**I1KH71 (Acetyltransferase component of pyruvate dehydrogenase complex) in Glycine max**

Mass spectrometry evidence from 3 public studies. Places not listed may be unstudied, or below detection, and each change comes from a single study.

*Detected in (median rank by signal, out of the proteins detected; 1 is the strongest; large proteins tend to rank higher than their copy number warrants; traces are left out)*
  leaf  no. 760 of 7200 (1 study)
  seed  no. 770 of 3500 (1 study)
  alternative protein food  no. 1000 of 4300 (1 study)